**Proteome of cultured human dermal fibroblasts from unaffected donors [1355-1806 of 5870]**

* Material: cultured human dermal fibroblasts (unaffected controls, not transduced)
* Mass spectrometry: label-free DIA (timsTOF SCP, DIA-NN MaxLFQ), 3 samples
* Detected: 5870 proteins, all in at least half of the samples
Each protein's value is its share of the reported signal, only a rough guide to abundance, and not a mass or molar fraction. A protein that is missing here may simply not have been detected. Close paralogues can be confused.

Guanine nucleotide-binding protein subunit alpha-11 (GNA11): 120 ppm; Transient receptor potential cation channel subfamily V member 2 (TRPV2): 120 ppm; Ubiquitin carboxyl-terminal hydrolase 39 (USP39): 120 ppm; Inorganic pyrophosphatase (PPA1): 120 ppm; Calcium-regulated heat-stable protein 1 (CARHSP1): 120 ppm; mRNA export factor RAE1 (RAE1): 120 ppm; Mitochondrial import receptor subunit TOM20 homolog (TOMM20): 120 ppm; Ras-related protein Rab-8B (RAB8B): 120 ppm; Protein PRRC1 (PRRC1): 120 ppm; Methionine adenosyltransferase 2 subunit beta (MAT2B): 120 ppm; Rho guanine nucleotide exchange factor 2 (ARHGEF2): 120 ppm.
CD166 antigen (ALCAM): 120 ppm; Retinol dehydrogenase 10 (RDH10): 120 ppm; Isoleucine--tRNA ligase, cytoplasmic (IARS1): 120 ppm; Sorting nexin-18 (SNX18): 120 ppm; Phenylalanine--tRNA ligase beta subunit (FARSB): 120 ppm; Glutathione S-transferase Mu 1 (GSTM1): 120 ppm; Leukocyte elastase inhibitor (SERPINB1): 120 ppm; Sec1 family domain-containing protein 2 (SCFD2): 120 ppm; Bifunctional purine biosynthesis protein ATIC (ATIC): 120 ppm; ADP-ribosylation factor GTPase-activating protein 3 (ARFGAP3): 120 ppm; 182 kDa tankyrase-1-binding protein (TNKS1BP1): 120 ppm.
Phosphoglycerate kinase 2 (PGK2): 120 ppm; RNA-binding protein RO60 (RO60): 120 ppm; Hydroxysteroid dehydrogenase-like protein 2 (HSDL2): 120 ppm; Eukaryotic translation initiation factor 3 subunit B (EIF3B): 120 ppm; Small nuclear ribonucleoprotein Sm D1 (SNRPD1): 120 ppm; Fibulin-1 (FBLN1): 120 ppm; PC4 and SFRS1-interacting protein (PSIP1): 120 ppm; E3 ubiquitin-protein ligase HUWE1 (HUWE1): 120 ppm; Band 4.1-like protein 1 (EPB41L1): 120 ppm; Isoleucine--tRNA ligase, mitochondrial (IARS2): 120 ppm; AP-3 complex subunit beta-1 (AP3B1): 120 ppm.
U6 snRNA (guanine-N(2))-methyltransferase THUMPD2 (THUMPD2): 120 ppm; ADP-ribosylation factor GTPase-activating protein 1 (ARFGAP1): 120 ppm; Cytochrome c oxidase subunit 6C (COX6C): 120 ppm; Cold shock domain-containing protein E1 (CSDE1): 120 ppm; Histone H2B type 1-L (H2BC13): 120 ppm; Discoidin domain-containing receptor 2 (DDR2): 120 ppm; Tumor necrosis factor receptor superfamily member 6 (FAS): 120 ppm; Microtubule-actin cross-linking factor 1, isoforms 1/2/3/4/5 (MACF1): 120 ppm; COX assembly mitochondrial protein 2 homolog (CMC2): 120 ppm; Arginine and glutamate-rich protein 1 (ARGLU1): 120 ppm; Target of Myb1 membrane trafficking protein (TOM1): 120 ppm.
Protein FAM3C (FAM3C): 120 ppm; Syntaxin-7 (STX7): 120 ppm; Succinate--CoA ligase [ADP/GDP-forming] subunit alpha, mitochondrial (SUCLG1): 120 ppm; NADH dehydrogenase [ubiquinone] iron-sulfur protein 6, mitochondrial (NDUFS6): 120 ppm; Sterol-4-alpha-carboxylate 3-dehydrogenase, decarboxylating (NSDHL): 120 ppm; V-type proton ATPase subunit F (ATP6V1F): 120 ppm; BTB/POZ domain-containing protein KCTD12 (KCTD12): 120 ppm; NEDD8-conjugating enzyme Ubc12 (UBE2M): 120 ppm; Sphingolipid delta(4)-desaturase DES1 (DEGS1): 120 ppm; S-adenosylmethionine synthase isoform type-2 (MAT2A): 120 ppm; Coactosin-like protein (COTL1): 120 ppm.
AP-3 complex subunit delta-1 (AP3D1): 120 ppm; DnaJ homolog subfamily C member 13 (DNAJC13): 120 ppm; Peptidyl-prolyl cis-trans isomerase FKBP14 (FKBP14): 120 ppm; Ras-related protein Rab-31 (RAB31): 120 ppm; Quinone oxidoreductase PIG3 (TP53I3): 120 ppm; 26S proteasome non-ATPase regulatory subunit 13 (PSMD13): 120 ppm; Cullin-associated NEDD8-dissociated protein 1 (CAND1): 120 ppm; Nuclear factor 1 X-type (NFIX): 120 ppm; Cysteine-rich protein 2 (CRIP2): 120 ppm; Charged multivesicular body protein 4b (CHMP4B): 120 ppm; Inactive tyrosine-protein kinase PEAK1 (PEAK1): 120 ppm.
Ubiquitin recognition factor in ER-associated degradation protein 1 (UFD1): 120 ppm; UBX domain-containing protein 4 (UBXN4): 120 ppm; Vasodilator-stimulated phosphoprotein (VASP): 120 ppm; Ferrochelatase, mitochondrial (FECH): 120 ppm; Argininosuccinate synthase (ASS1): 120 ppm; Pyrroline-5-carboxylate reductase 1, mitochondrial (PYCR1): 120 ppm; High mobility group protein B2 (HMGB2): 120 ppm; Torsin-1B (TOR1B): 110 ppm; Signal transducing adapter molecule 1 (STAM): 110 ppm; Transcriptional coactivator YAP1 (YAP1): 110 ppm; Glucocorticoid receptor (NR3C1): 110 ppm.
NADH dehydrogenase [ubiquinone] flavoprotein 3, mitochondrial (NDUFV3): 110 ppm; DBIRD complex subunit ZNF326 (ZNF326): 110 ppm; Phospholipid phosphatase 1 (PLPP1): 110 ppm; Drebrin-like protein (DBNL): 110 ppm; BET1 homolog (BET1): 110 ppm; Switch-associated protein 70 (SWAP70): 110 ppm; Microfibril-associated glycoprotein 4 (MFAP4): 110 ppm; Lumican (LUM): 110 ppm; ATP-dependent RNA helicase DDX19B (DDX19B): 110 ppm; ATP-dependent 6-phosphofructokinase, liver type (PFKL): 110 ppm; Aflatoxin B1 aldehyde reductase member 2 (AKR7A2): 110 ppm.
Vacuolar protein sorting-associated protein 29 (VPS29): 110 ppm; V-type proton ATPase subunit D (ATP6V1D): 110 ppm; RNA-binding protein 8A (RBM8A): 110 ppm; Perilipin-2 (PLIN2): 110 ppm; N-acylneuraminate cytidylyltransferase (CMAS): 110 ppm; Interferon-induced, double-stranded RNA-activated protein kinase (EIF2AK2): 110 ppm; Coatomer subunit zeta-1 (COPZ1): 110 ppm; ATP synthase F(0) complex subunit k, mitochondrial (ATP5MK): 110 ppm; Eukaryotic translation initiation factor 5B (EIF5B): 110 ppm; Dolichyl-diphosphooligosaccharide--protein glycosyltransferase subunit STT3A (STT3A): 110 ppm; Proton-coupled zinc antiporter SLC30A1 (SLC30A1): 110 ppm.
Neurolysin, mitochondrial (NLN): 110 ppm; Calpastatin (CAST): 110 ppm; Glutamine--tRNA ligase (QARS1): 110 ppm; U5 small nuclear ribonucleoprotein 40 kDa protein (SNRNP40): 110 ppm; Cytochrome b5 (CYB5A): 110 ppm; DnaJ homolog subfamily C member 8 (DNAJC8): 110 ppm; COP9 signalosome complex subunit 4 (COPS4): 110 ppm; COP9 signalosome complex subunit 3 (COPS3): 110 ppm; Methyl-CpG-binding protein 2 (MECP2): 110 ppm; Cytochrome c (CYCS): 110 ppm; Signal recognition particle 19 kDa protein (SRP19): 110 ppm.
NADH dehydrogenase [ubiquinone] 1 alpha subcomplex subunit 9, mitochondrial (NDUFA9): 110 ppm; Very-long-chain (3R)-3-hydroxyacyl-CoA dehydratase 3 (HACD3): 110 ppm; Translocation protein SEC62 (SEC62): 110 ppm; Adipocyte plasma membrane-associated protein (APMAP): 110 ppm; Fatty acid CoA ligase Acsl3 (ACSL3): 110 ppm; Superkiller complex protein 8 (SKIC8): 110 ppm; WD repeat and FYVE domain-containing protein 1 (WDFY1): 110 ppm; Oligoribonuclease, mitochondrial (REXO2): 110 ppm; COP9 signalosome complex subunit 2 (COPS2): 110 ppm; Calpain small subunit 1 (CAPNS1): 110 ppm; Sialidase-1 (NEU1): 110 ppm.
S-adenosylhomocysteine hydrolase-like protein 1 (AHCYL1): 110 ppm; Insulin-like growth factor-binding protein 3 (IGFBP3): 110 ppm; Protein NDRG1 (NDRG1): 110 ppm; Calpain-1 catalytic subunit (CAPN1): 110 ppm; Vacuolar protein sorting-associated protein 4A (VPS4A): 110 ppm; TP53-binding protein 1 (TP53BP1): 110 ppm; Glycerol-3-phosphate dehydrogenase, mitochondrial (GPD2): 110 ppm; Matrix remodeling-associated protein 8 (MXRA8): 110 ppm; Eukaryotic peptide chain release factor subunit 1 (ETF1): 110 ppm; Leucine-rich repeat protein SHOC-2 (SHOC2): 110 ppm; Protein RCC2 (RCC2): 110 ppm.
ADP/ATP translocase 2 (SLC25A5): 110 ppm; Serine protease 1 (PRSS1): 110 ppm; Syntaxin-4 (STX4): 110 ppm; Protein OS-9 (OS9): 110 ppm; Cysteine--tRNA ligase, cytoplasmic (CARS1): 110 ppm; Calcyclin-binding protein (CACYBP): 110 ppm; Glutathione peroxidase 1 (GPX1): 110 ppm; Sorting nexin-1 (SNX1): 110 ppm; Serine--tRNA ligase, cytoplasmic (SARS1): 110 ppm; Peripheral plasma membrane protein CASK (CASK): 110 ppm; Nuclear pore complex protein Nup153 (NUP153): 110 ppm.
Cadherin-2 (CDH2): 110 ppm; GRB10-interacting GYF protein 2 (GIGYF2): 110 ppm; Parafibromin (CDC73): 110 ppm; Cleavage stimulation factor subunit 3 (CSTF3): 110 ppm; Limbic system-associated membrane protein (LSAMP): 110 ppm; Endoplasmic reticulum aminopeptidase 1 (ERAP1): 110 ppm; La-related protein 7 (LARP7): 110 ppm; Filaggrin (FLG): 110 ppm; Charged multivesicular body protein 6 (CHMP6): 110 ppm; Protein lin-7 homolog C (LIN7C): 110 ppm; Flap endonuclease 1 (FEN1): 110 ppm.
Exportin-1 (XPO1): 110 ppm; SH3 domain-binding protein 4 (SH3BP4): 110 ppm; Phospholipid phosphatase 3 (PLPP3): 110 ppm; Chitinase domain-containing protein 1 (CHID1): 110 ppm; Tricarboxylate transport protein, mitochondrial (SLC25A1): 110 ppm; Nuclear pore glycoprotein p62 (NUP62): 110 ppm; Rho-associated protein kinase 2 (ROCK2): 100 ppm; ADP-sugar pyrophosphatase (NUDT5): 100 ppm; Hydroxyacyl-coenzyme A dehydrogenase, mitochondrial (HADH): 100 ppm; 26S proteasome regulatory subunit 7 (PSMC2): 100 ppm; Copper transport protein ATOX1 (ATOX1): 100 ppm.
Serine/threonine-protein kinase 24 (STK24): 100 ppm; Probable rRNA-processing protein EBP2 (EBNA1BP2): 100 ppm; Lanosterol 14-alpha demethylase (CYP51A1): 100 ppm; Monocarboxylate transporter 1 (SLC16A1): 100 ppm; Exocyst complex component 2 (EXOC2): 100 ppm; Torsin-1A-interacting protein 2 (TOR1AIP2): 100 ppm; Ubiquitin carboxyl-terminal hydrolase 7 (USP7): 100 ppm; Nesprin-1 (SYNE1): 100 ppm; Glutathione S-transferase Mu 2 (GSTM2): 100 ppm; Nucleolysin TIAR (TIAL1): 100 ppm; Succinate--CoA ligase [GDP-forming] subunit beta, mitochondrial (SUCLG2): 100 ppm.
Peroxisomal acyl-coenzyme A oxidase 1 (ACOX1): 100 ppm; U4/U6 small nuclear ribonucleoprotein Prp31 (PRPF31): 100 ppm; Serine/arginine-rich splicing factor 9 (SRSF9): 100 ppm; Cytoskeleton-associated protein 5 (CKAP5): 100 ppm; Deoxynucleoside triphosphate triphosphohydrolase SAMHD1 (SAMHD1): 100 ppm; Thyroid receptor-interacting protein 6 (TRIP6): 100 ppm; NADH dehydrogenase [ubiquinone] iron-sulfur protein 3, mitochondrial (NDUFS3): 100 ppm; U1 small nuclear ribonucleoprotein A (SNRPA): 100 ppm; Endophilin-B1 (SH3GLB1): 100 ppm; Transcription elongation factor A protein 1 (TCEA1): 100 ppm; Medium-chain specific acyl-CoA dehydrogenase, mitochondrial (ACADM): 100 ppm.
Nuclear receptor-binding protein (NRBP1): 100 ppm; NADH dehydrogenase [ubiquinone] 1 beta subcomplex subunit 10 (NDUFB10): 100 ppm; Saccharopine dehydrogenase-like oxidoreductase (SCCPDH): 100 ppm; Transmembrane emp24 domain-containing protein 4 (TMED4): 100 ppm; Stathmin (STMN1): 100 ppm; NADH dehydrogenase [ubiquinone] iron-sulfur protein 5 (NDUFS5): 100 ppm; Adapter SH3BGRL (SH3BGRL): 100 ppm; Echinoderm microtubule-associated protein-like 4 (EML4): 100 ppm; Prostacyclin synthase (PTGIS): 100 ppm; Striatin-3 (STRN3): 100 ppm; Hydroxymethylglutaryl-CoA lyase, mitochondrial (HMGCL): 100 ppm.
NADH dehydrogenase [ubiquinone] 1 beta subcomplex subunit 9 (NDUFB9): 100 ppm; Cytosolic non-specific dipeptidase (CNDP2): 100 ppm; Aldehyde dehydrogenase family 3 member A2 (ALDH3A2): 100 ppm; Oligosaccharyltransferase complex subunit OSTC (OSTC): 100 ppm; Polypeptide N-acetylgalactosaminyltransferase 5 (GALNT5): 100 ppm; Tubulin-folding cofactor B (TBCB): 100 ppm; Poliovirus receptor (PVR): 100 ppm; Integrin alpha-3 (ITGA3): 100 ppm; 26S proteasome non-ATPase regulatory subunit 4 (PSMD4): 100 ppm; Regulator of microtubule dynamics protein 1 (RMDN1): 100 ppm; Heterogeneous nuclear ribonucleoprotein U-like protein 1 (HNRNPUL1): 100 ppm.
Protein Hook homolog 3 (HOOK3): 100 ppm; NADH-cytochrome b5 reductase 1 (CYB5R1): 100 ppm; N-alpha-acetyltransferase 15, NatA auxiliary subunit (NAA15): 100 ppm; Acidic leucine-rich nuclear phosphoprotein 32 family member E (ANP32E): 100 ppm; Phosphatidylinositol 4-kinase alpha (PI4KA): 99 ppm; Endoplasmic reticulum transmembrane helix translocase (ATP13A1): 99 ppm; Fos-related antigen 2 (FOSL2): 99 ppm; Sarcolemmal membrane-associated protein (SLMAP): 99 ppm; Cleavage stimulation factor subunit 2 (CSTF2): 99 ppm; RNA-binding protein 3 (RBM3): 99 ppm; Ribosome biogenesis protein NSA2 homolog (NSA2): 99 ppm.
Fructose-bisphosphate aldolase C (ALDOC): 98 ppm; N-sulphoglucosamine sulphohydrolase (SGSH): 98 ppm; Cytosolic acyl coenzyme A thioester hydrolase (ACOT7): 98 ppm; Protein Niban 1 (NIBAN1): 98 ppm; U4/U6.U5 tri-snRNP-associated protein 1 (SART1): 98 ppm; YLP motif-containing protein 1 (YLPM1): 98 ppm; Histone deacetylase 1 (HDAC1): 98 ppm; Large ribosomal subunit protein eL28 (RPL28): 98 ppm; Nucleoporin NUP35 (NUP35): 98 ppm; Lysophosphatidylserine lipase ABHD12 (ABHD12): 98 ppm; Xaa-Pro dipeptidase (PEPD): 98 ppm.
Aldehyde dehydrogenase 1A1 (ALDH1A1): 98 ppm; Mitochondrial import inner membrane translocase subunit Tim8 A (TIMM8A): 98 ppm; 2',5'-phosphodiesterase 12 (PDE12): 98 ppm; Unconventional myosin-Ie (MYO1E): 98 ppm; Polymerase delta-interacting protein 3 (POLDIP3): 97 ppm; SEC23-interacting protein (SEC23IP): 97 ppm; Tensin-3 (TNS3): 97 ppm; Endoplasmic reticulum lectin 1 (ERLEC1): 97 ppm; V-type proton ATPase 116 kDa subunit a 1 (ATP6V0A1): 97 ppm; Syntaxin-binding protein 1 (STXBP1): 97 ppm; Phospholipase A-2-activating protein (PLAA): 97 ppm.
Charged multivesicular body protein 5 (CHMP5): 97 ppm; Neurabin-2 (PPP1R9B): 97 ppm; NADH dehydrogenase [ubiquinone] 1 alpha subcomplex subunit 6 (NDUFA6): 97 ppm; ATP-dependent RNA helicase DDX50 (DDX50): 96 ppm; N-terminal kinase-like protein (SCYL1): 96 ppm; Transcription elongation factor SPT5 (SUPT5H): 96 ppm; Rho GDP-dissociation inhibitor 1 (ARHGDIA): 96 ppm; Structural maintenance of chromosomes protein 3 (SMC3): 96 ppm; U2 small nuclear ribonucleoprotein A' (SNRPA1): 96 ppm; ATP-dependent clpX-like chaperone, mitochondrial (CLPX): 96 ppm; E3 ubiquitin-protein ligase LRSAM1 (LRSAM1): 96 ppm.
Actin-binding protein WASF2 (WASF2): 96 ppm; Alpha-mannosidase 2 (MAN2A1): 96 ppm; Phosphoacetylglucosamine mutase (PGM3): 96 ppm; PTB domain-containing engulfment adapter protein 1 (GULP1): 96 ppm; Solute carrier family 12 member 4 (SLC12A4): 96 ppm; Proteasome subunit beta type-2 (PSMB2): 96 ppm; Sorting nexin-2 (SNX2): 96 ppm; Septin-10 (SEPTIN10): 96 ppm; Cytospin-A (SPECC1L): 96 ppm; Phosphatidylinositol 5-phosphate 4-kinase type-2 alpha (PIP4K2A): 96 ppm; Cytoplasmic dynein 1 light intermediate chain 1 (DYNC1LI1): 96 ppm.
Cytoplasmic FMR1-interacting protein 1 (CYFIP1): 95 ppm; Integrin beta-3 (ITGB3): 95 ppm; Calcium/calmodulin-dependent protein kinase type II subunit gamma (CAMK2G): 95 ppm; Actin-related protein 2/3 complex subunit 1A (ARPC1A): 95 ppm; SWI/SNF-related matrix-associated actin-dependent regulator of chromatin subfamily A member 5 (SMARCA5): 95 ppm; Dihydrolipoyllysine-residue acetyltransferase component of pyruvate dehydrogenase complex, mitochondrial (DLAT): 95 ppm; Sphingomyelin phosphodiesterase (SMPD1): 95 ppm; Vesicular integral-membrane protein VIP36 (LMAN2): 95 ppm; Exocyst complex component 7 (EXOC7): 95 ppm; Plexin-D1 (PLXND1): 95 ppm; Lysosomal alpha-mannosidase (MAN2B1): 95 ppm.
GTP-binding protein 4 (GTPBP4): 95 ppm; NADH dehydrogenase [ubiquinone] 1 alpha subcomplex subunit 8 (NDUFA8): 95 ppm; Treacle protein (TCOF1): 95 ppm; Programmed cell death protein 5 (PDCD5): 94 ppm; Microtubule-associated protein 1A (MAP1A): 94 ppm; Carnitine O-palmitoyltransferase 1, liver isoform (CPT1A): 94 ppm; LIM and senescent cell antigen-like-containing domain protein 1 (LIMS1): 94 ppm; Protocadherin Fat 4 (FAT4): 94 ppm; Guanine nucleotide-binding protein G(i) subunit alpha-3 (GNAI3): 94 ppm; Neurogenic locus notch homolog protein 2 (NOTCH2): 94 ppm; Nectin-3 (NECTIN3): 94 ppm.
U6 snRNA-associated Sm-like protein LSm4 (LSM4): 94 ppm; Activator of 90 kDa heat shock protein ATPase homolog 1 (AHSA1): 94 ppm; Spermine synthase (SMS): 93 ppm; Tumor protein p53-inducible protein 11 (TP53I11): 93 ppm; Bifunctional 3'-phosphoadenosine 5'-phosphosulfate synthase 2 (PAPSS2): 93 ppm; DnaJ homolog subfamily A member 1 (DNAJA1): 93 ppm; Ubiquitin-conjugating enzyme E2 L3 (UBE2L3): 93 ppm; FACT complex subunit SPT16 (SUPT16H): 93 ppm; U2 snRNP-associated SURP motif-containing protein (U2SURP): 93 ppm; Metalloproteinase inhibitor 2 (TIMP2): 93 ppm; Large ribosomal subunit protein uL15m (MRPL15): 93 ppm.
MAP/microtubule affinity-regulating kinase 3 (MARK3): 93 ppm; Myelin protein zero-like protein 1 (MPZL1): 93 ppm; DnaJ homolog subfamily B member 1 (DNAJB1): 93 ppm; RRP12-like protein (RRP12): 93 ppm; Probable ATP-dependent RNA helicase DDX23 (DDX23): 93 ppm; Citrate synthase, mitochondrial (CS): 93 ppm; KH domain-containing RNA-binding protein QKI (QKI): 92 ppm; GDP-L-fucose synthase (GFUS): 92 ppm; Trophoblast glycoprotein (TPBG): 92 ppm; Transportin-1 (TNPO1): 92 ppm; U6 snRNA-associated Sm-like protein LSm6 (LSM6): 92 ppm.
Mitochondrial import inner membrane translocase subunit TIM50 (TIMM50): 92 ppm; Programmed cell death protein 6 (PDCD6): 92 ppm; Collagen alpha-1(XI) chain (COL11A1): 92 ppm; Kin of IRRE-like protein 1 (KIRREL1): 92 ppm; SUMO-activating enzyme subunit 2 (UBA2): 92 ppm; Ran-specific GTPase-activating protein (RANBP1): 91 ppm; Pre-B-cell leukemia transcription factor-interacting protein 1 (PBXIP1): 91 ppm; Alpha-1,3/1,6-mannosyltransferase ALG2 (ALG2): 91 ppm; Ribosomal RNA processing protein 1 homolog B (RRP1B): 91 ppm; Metalloproteinase inhibitor 1 (TIMP1): 91 ppm; Elongation factor G, mitochondrial (GFM1): 91 ppm.
FACT complex subunit SSRP1 (SSRP1): 91 ppm; Protein CDV3 homolog (CDV3): 91 ppm; Protein PRRC2C (PRRC2C): 91 ppm; Protein S100-A7 (S100A7): 91 ppm; Neudesin (NENF): 91 ppm; Beta-parvin (PARVB): 91 ppm; DNA repair protein RAD50 (RAD50): 90 ppm; Ribosome biogenesis protein BMS1 homolog (BMS1): 90 ppm; Methionine aminopeptidase 1 (METAP1): 90 ppm; Serine/arginine-rich splicing factor 6 (SRSF6): 90 ppm; Pinin (PNN): 90 ppm.
Succinate--CoA ligase [ADP-forming] subunit beta, mitochondrial (SUCLA2): 90 ppm; Delta(24)-sterol reductase (DHCR24): 90 ppm; CAP-Gly domain-containing linker protein 1 (CLIP1): 90 ppm; Epsin-2 (EPN2): 90 ppm; Sorting and assembly machinery component 50 homolog (SAMM50): 90 ppm; Semaphorin-7A (SEMA7A): 90 ppm; Cathepsin S (CTSS): 90 ppm; Golgi-specific brefeldin A-resistance guanine nucleotide exchange factor 1 (GBF1): 90 ppm; Exportin-2 (CSE1L): 90 ppm; Interferon-induced transmembrane protein 3 (IFITM3): 90 ppm; Zinc finger CCCH domain-containing protein 14 (ZC3H14): 90 ppm.
C-1-tetrahydrofolate synthase, cytoplasmic (MTHFD1): 90 ppm; Cytochrome c oxidase subunit 4 isoform 1, mitochondrial (COX4I1): 90 ppm; Cytoplasmic aconitate hydratase (ACO1): 89 ppm; Epidermal growth factor receptor substrate 15-like 1 (EPS15L1): 89 ppm; Dystonin (DST): 89 ppm; TRIO and F-actin-binding protein (TRIOBP): 89 ppm; U4/U6 small nuclear ribonucleoprotein Prp3 (PRPF3): 89 ppm; Glutathione reductase, mitochondrial (GSR): 88 ppm; Mitochondrial inner membrane m-AAA protease component AFG3L2 (AFG3L2): 88 ppm; WD40 repeat-containing protein SMU1 (SMU1): 88 ppm; DNA topoisomerase 2-beta (TOP2B): 88 ppm.
Cerebral cavernous malformations 2 protein (CCM2): 88 ppm; Flotillin-2 (FLOT2): 88 ppm; Leucine zipper protein 1 (LUZP1): 88 ppm; Serine/arginine-rich splicing factor 5 (SRSF5): 88 ppm; ADP-ribosylation factor 5 (ARF5): 88 ppm; Endoplasmic reticulum membrane protein complex subunit 7 (EMC7): 88 ppm; Pre-mRNA-processing factor 6 (PRPF6): 88 ppm; Serine/arginine repetitive matrix protein 1 (SRRM1): 87 ppm; ADP-ribosylation factor-like protein 3 (ARL3): 87 ppm; Protein dpy-30 homolog (DPY30): 87 ppm; Gamma-aminobutyric acid receptor-associated protein (GABARAP): 87 ppm.
Protein S100-A9 (S100A9): 87 ppm; Dynamin-like GTPase OPA1, mitochondrial (OPA1): 87 ppm; Extracellular matrix protein 1 (ECM1): 87 ppm; Sphingosine-1-phosphate lyase 1 (SGPL1): 87 ppm; Glyoxalase domain-containing protein 4 (GLOD4): 87 ppm; Protein phosphatase 1 regulatory subunit 7 (PPP1R7): 87 ppm; Large ribosomal subunit protein bL20m (MRPL20): 87 ppm; WW domain-binding protein 11 (WBP11): 86 ppm; H/ACA ribonucleoprotein complex subunit 3 (NOP10): 86 ppm; Transport and Golgi organization protein 1 homolog (MIA3): 86 ppm; Protein SGT1 homolog (SUGT1): 86 ppm.
Structural maintenance of chromosomes protein 1A (SMC1A): 86 ppm; Prostaglandin G/H synthase 1 (PTGS1): 86 ppm; Palmitoyl-protein thioesterase ABHD10, mitochondrial (ABHD10): 86 ppm; Protein LLP homolog (LLPH): 86 ppm; Disks large homolog 1 (DLG1): 86 ppm; A-kinase anchor protein 8 (AKAP8): 86 ppm; Pumilio homolog 3 (PUM3): 86 ppm; Serine/arginine repetitive matrix protein 2 (SRRM2): 85 ppm; 14 kDa phosphohistidine phosphatase (PHPT1): 85 ppm; RNA-binding protein 4 (RBM4): 85 ppm; Mitogen-activated protein kinase 3 (MAPK3): 85 ppm.
Rabankyrin-5 (ANKFY1): 85 ppm; Cation-independent mannose-6-phosphate receptor (IGF2R): 85 ppm; Thioredoxin-like protein 1 (TXNL1): 85 ppm; Exocyst complex component 6B (EXOC6B): 85 ppm; EGF-like repeat and discoidin I-like domain-containing protein 3 (EDIL3): 85 ppm, found in 2 of 3; Persulfide dioxygenase ETHE1, mitochondrial (ETHE1): 85 ppm; Versican core protein (VCAN): 85 ppm; Dedicator of cytokinesis protein 7 (DOCK7): 85 ppm; Threonine--tRNA ligase 1, cytoplasmic (TARS1): 85 ppm; Disintegrin and metalloproteinase domain-containing protein 10 (ADAM10): 85 ppm; Formin-2 (FMN2): 85 ppm.
Neural cell adhesion molecule 1 (NCAM1): 85 ppm; Syntaxin-18 (STX18): 85 ppm; ATP synthase peripheral stalk subunit F6, mitochondrial (ATP5PF): 85 ppm; ER membrane protein complex subunit 1 (EMC1): 85 ppm; Isocitrate dehydrogenase [NAD] subunit gamma, mitochondrial (IDH3G): 85 ppm; Tyrosine-protein phosphatase non-receptor type 1 (PTPN1): 85 ppm; ATP-dependent RNA helicase DDX18 (DDX18): 85 ppm; Prolyl 3-hydroxylase 3 (P3H3): 85 ppm; Phosphatidylinositol 5-phosphate 4-kinase type-2 gamma (PIP4K2C): 85 ppm; Heat shock protein 75 kDa, mitochondrial (TRAP1): 85 ppm; Ubiquitin-conjugating enzyme E2 variant 1 (UBE2V1): 85 ppm.
Peptidyl-glycine alpha-amidating monooxygenase (PAM): 84 ppm; Amyloid beta precursor like protein 2 (APLP2): 84 ppm; Coronin-1B (CORO1B): 84 ppm; Serine/threonine-protein kinase PAK 2 (PAK2): 84 ppm; Mitochondrial import receptor subunit TOM7 homolog (TOMM7): 84 ppm; Palmitoyl-protein thioesterase 1 (PPT1): 84 ppm; Protein transport protein Sec24C (SEC24C): 84 ppm; TOX high mobility group box family member 4 (TOX4): 84 ppm; Junctional cadherin 5-associated protein (JCAD): 84 ppm; Synaptosomal-associated protein 29 (SNAP29): 84 ppm; Formylglycine-generating enzyme (SUMF1): 83 ppm.
Thioredoxin, mitochondrial (TXN2): 83 ppm; Eukaryotic translation initiation factor 1 (EIF1): 83 ppm; Adapter molecule crk (CRK): 83 ppm; Heterogeneous nuclear ribonucleoprotein L-like (HNRNPLL): 83 ppm; Serine/threonine-protein kinase MRCK beta (CDC42BPB): 83 ppm; Thrombospondin-2 (THBS2): 83 ppm; Ectonucleotide pyrophosphatase/phosphodiesterase family member 1 (ENPP1): 83 ppm; Cytochrome c oxidase assembly factor 6 homolog (COA6): 83 ppm; Mitogen-activated protein kinase kinase kinase kinase 4 (MAP4K4): 83 ppm; Sorting nexin-8 (SNX8): 83 ppm; Protein disulfide isomerase CRELD2 (CRELD2): 83 ppm.
Peptidyl-prolyl cis-trans isomerase FKBP11 (FKBP11): 83 ppm; Protein NipSnap homolog 3A (NIPSNAP3A): 83 ppm; Osteoclast-stimulating factor 1 (OSTF1): 83 ppm; CD99 antigen-like protein 2 (CD99L2): 83 ppm; UAP56-interacting factor (FYTTD1): 83 ppm; Gamma-adducin (ADD3): 83 ppm; Endosialin (CD248): 83 ppm; Protein 4.1 (EPB41): 83 ppm; Nuclear inhibitor of protein phosphatase 1 (PPP1R8): 83 ppm; Supervillin (SVIL): 83 ppm; Ephrin type-A receptor 2 (EPHA2): 82 ppm.
Synaptosomal-associated protein 23 (SNAP23): 82 ppm; Transcription elongation regulator 1 (TCERG1): 82 ppm; Casein kinase I isoform alpha (CSNK1A1): 82 ppm; Glutathione S-transferase 3, mitochondrial (MGST3): 82 ppm; Arfaptin-1 (ARFIP1): 82 ppm; Leucine-rich repeat flightless-interacting protein 2 (LRRFIP2): 82 ppm; Huntingtin-interacting protein 1 (HIP1): 82 ppm; Lipid scramblase CLPTM1L (CLPTM1L): 82 ppm; Complex I assembly factor ACAD9, mitochondrial (ACAD9): 82 ppm; Protein mago nashi homolog (MAGOH/MAGOHB): 82 ppm; Splicing factor 3B subunit 6 (SF3B6): 82 ppm.
NEDD8-activating enzyme E1 regulatory subunit (NAE1): 82 ppm.